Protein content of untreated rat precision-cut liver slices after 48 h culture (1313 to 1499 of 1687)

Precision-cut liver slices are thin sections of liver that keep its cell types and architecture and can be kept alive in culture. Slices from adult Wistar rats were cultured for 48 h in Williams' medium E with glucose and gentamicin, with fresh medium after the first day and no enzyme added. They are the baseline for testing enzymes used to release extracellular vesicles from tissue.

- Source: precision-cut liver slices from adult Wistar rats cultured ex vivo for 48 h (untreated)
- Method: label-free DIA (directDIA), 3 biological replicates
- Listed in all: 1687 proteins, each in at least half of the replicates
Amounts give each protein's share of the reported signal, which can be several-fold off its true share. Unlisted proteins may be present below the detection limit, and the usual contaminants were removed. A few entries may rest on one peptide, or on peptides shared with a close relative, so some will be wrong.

- Ppm1a | 37 ppm
- Abcf1 | 37 ppm
- Nagk | 36 ppm
- Abhd1 | 36 ppm
- Stat3 | 36 ppm
- Ccs | 36 ppm
- Ndufa5 | 36 ppm
- Nqo1 | 36 ppm
- Dnaja1 | 36 ppm
- Lyn | 36 ppm
- Chid1 | 36 ppm
- Ptgs1 | 36 ppm
- Fbxo6 | 36 ppm
- Slc30a7 | 36 ppm
- Rpl38 | 35 ppm
- Vkorc1 | 35 ppm
- H2az1 | 35 ppm
- Asns | 35 ppm
- Apoa4 | 35 ppm
- Abcd1 | 35 ppm
- Glg1 | 34 ppm
- Man2c1 | 33 ppm
- Pex6 | 33 ppm
- Rab10 | 33 ppm
- Tbce | 33 ppm
- Sult2a2 | 33 ppm
- Cd1d | 33 ppm
- U2af1l4 | 33 ppm
- Ca1 | 33 ppm
- Dbnl | 33 ppm
- Ppp1r7 | 33 ppm
- Pitpna | 33 ppm
- Nup93 | 33 ppm
- Ugt2a1 | 32 ppm
- Rpl36 | 32 ppm
- Tpmt | 32 ppm
- Pacsin2 | 32 ppm
- Ptgfrn | 32 ppm
- Gck | 32 ppm
- Msmo1 | 31 ppm
- Ptpmt1 | 31 ppm
- Tmbim6 | 31 ppm
- Cox6a1 | 31 ppm
- Gphn | 30 ppm
- Ccdc22 | 30 ppm
- Flot1 | 30 ppm
- Nutf2 | 30 ppm
- Ptpn6 | 30 ppm
- Ehd3 | 30 ppm
- Tor1aip1 | 30 ppm
- Atp6v1c1 | 30 ppm
- ifitm3 | 30 ppm
- Csnk2a1 | 29 ppm
- Mgat3 | 29 ppm
- A1cf | 29 ppm
- Farp1 | 29 ppm
- Timm22 | 29 ppm
- Strap | 29 ppm
- Gsta5 | 29 ppm
- Lancl1 | 29 ppm
- Cyp3a2 | 29 ppm
- Mpv17 | 29 ppm
- Echdc1 | 29 ppm
- Sorbs2 | 29 ppm
- Fam210a | 29 ppm
- Slc10a1 | 29 ppm
- Dync1i2 | 28 ppm
- Impdh2 | 28 ppm
- Nup210 | 28 ppm
- Mesd | 28 ppm
- Nploc4 | 28 ppm
- Tfr2 | 28 ppm
- Hspb8 | 28 ppm
- Bzw1 | 28 ppm
- Crls1 | 28 ppm
- Rpl29 | 28 ppm
- Cldn3 | 27 ppm
- Atg3 | 27 ppm
- Ugt1a2 | 27 ppm
- Emc10 | 27 ppm
- Ubxn4 | 27 ppm
- Uba5 | 27 ppm
- Rps21 | 27 ppm
- Yars2 | 27 ppm
- Sf3b4 | 27 ppm
- Lima1 | 27 ppm
- Fuca1 | 26 ppm
- G6pc1 | 26 ppm
- Prpsap1 | 26 ppm
- Surf1 | 26 ppm
- Hspa13 | 26 ppm
- Ssb | 25 ppm
- Gnl1 | 25 ppm
- Akr1c15 | 25 ppm
- Thtpa | 25 ppm
- Os9 | 25 ppm
- Araf | 25 ppm
- Pdzk1 | 25 ppm
- Myo1e | 25 ppm
- Slco2a1 | 24 ppm
- Rps27 | 24 ppm
- Hsd17b7 | 24 ppm
- Higd1a | 24 ppm
- Prkaca | 24 ppm
- Hrg | 24 ppm
- Mgll | 24 ppm
- Slc3a2 | 24 ppm
- Fubp1 | 24 ppm
- Cacybp | 24 ppm
- Blmh | 24 ppm
- Ndufa11 | 23 ppm
- Cald1 | 23 ppm
- Palld | 23 ppm
- Nup98 | 23 ppm
- Faf2 | 23 ppm
- Usp7 | 23 ppm
- Itpr2 | 23 ppm
- Dcaf8 | 23 ppm
- Eif3j | 23 ppm
- Bst2 | 22 ppm
- Slc25a21 | 22 ppm
- Dkc1 | 22 ppm
- Actr1a | 22 ppm
- Ubxn1 | 22 ppm
- Ap3m1 | 22 ppm
- Ptges3 | 22 ppm
- Idh3g | 22 ppm
- Mrps7 | 22 ppm
- Bdh2 | 22 ppm
- A1bg | 21 ppm
- Tars2 | 21 ppm
- Htra1 | 21 ppm
- Sirt2 | 21 ppm
- Crk | 21 ppm
- Ufc1 | 20 ppm
- Tinagl1 | 20 ppm
- Yme1l1 | 20 ppm
- Pdlim5 | 20 ppm
- Rab8b | 20 ppm
- Ndufs4 | 20 ppm
- Eif4h | 20 ppm
- Ido2 | 20 ppm
- Srsf9 | 20 ppm
- Ormdl3 | 20 ppm
- Plod3 | 20 ppm
- Exoc4 | 20 ppm
- Nucb1 | 20 ppm
- Scfd1 | 20 ppm
- Hnrnph1 | 20 ppm
- Hspb1 | 19 ppm
- Prkab1 | 19 ppm
- Sgta | 19 ppm
- Mvk | 19 ppm
- Magmas-ps1 | 19 ppm
- Macrod1 | 19 ppm
- Slc33a1 | 19 ppm
- Cd36 | 19 ppm
- Atp6v1e1 | 19 ppm
- Cyp2c12 | 19 ppm
- Babam2 | 19 ppm
- Qprt | 19 ppm
- Ssrp1 | 19 ppm
- Ctbs | 19 ppm
- Skic8 | 19 ppm
- Tpr | 18 ppm
- Nf2 | 18 ppm
- Hsdl1 | 18 ppm
- Nap1l4 | 18 ppm
- Proc | 18 ppm
- Fcgr2 | 18 ppm
- Cntn1 | 18 ppm
- Gch1 | 18 ppm
- Taok1/Taok3 | 17 ppm
- Capns1 | 17 ppm
- Prelp | 17 ppm
- Dcn | 17 ppm
- Plod1 | 17 ppm
- Mettl26 | 17 ppm
- Dynll1/Dynll2 | 17 ppm
- Idi1 | 17 ppm
- Nolc1 | 17 ppm
- Trip12 | 17 ppm
- Ctbp1 | 17 ppm
- Ogt | 17 ppm
- Dcps | 16 ppm
- Fau | 16 ppm
- Manba | 16 ppm